# CDC42 (Cell division control protein 42 homolog), Gallus gallus

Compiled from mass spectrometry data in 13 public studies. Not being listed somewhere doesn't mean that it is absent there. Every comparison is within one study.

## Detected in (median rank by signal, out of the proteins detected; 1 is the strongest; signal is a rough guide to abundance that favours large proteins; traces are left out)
* brain	no. 210 of 6300 (1 study)
* midbrain	no. 240 of 5800 (1 study)
* embryonic fibroblasts	no. 210 of 2300 (1 study)
* DT40 cells	no. 490 of 4100 (1 study)
* liver	no. 640 of 5300 (1 study)
* chondrogenic micromass culture	no. 750 of 5900 (1 study)
* DF-1 cells	no. 530 of 2800 (1 study)
* DF-1 cells (Gallus gallus with Infectious bursal disease virus)	no. 680 of 2900 (1 study)
* upper beak epithelium	no. 530 of 1500 (1 study)
* egg tooth	no. 560 of 1400 (1 study)
* breast muscle	no. 530 of 1300 (1 study)
* skeletal muscle	no. 650 of 1000 (1 study)
* bursa of Fabricius (Gallus gallus with Reticuloendotheliosis virus)	no. 1500 of 5600 (1 study)

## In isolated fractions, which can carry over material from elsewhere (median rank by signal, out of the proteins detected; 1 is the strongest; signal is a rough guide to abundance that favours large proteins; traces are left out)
* pectoralis major muscle, sarcoplasmic reticulum	no. 150 of 1700 (1 study)
* DT40 cells, chromatin	no. 730 of 5700 (1 study)

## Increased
* day 15 vs day 1 of chondrogenic culture, in chondrogenic micromass cultures from chicken embryonic limb bud chondroprogenitor cells: 2x (n=3)
* day 6 vs day 1 of chondrogenic culture, in chondrogenic micromass cultures from chicken embryonic limb bud chondroprogenitor cells: 1.8x (n=3)

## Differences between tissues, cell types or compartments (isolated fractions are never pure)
* migrasomes (collagen) vs cell body, in Gallus gallus embryo cells: 1.5x higher (n=3)
* migrasomes (trypsin) vs cell body, in Gallus gallus embryo cells: 1.5x higher (n=2)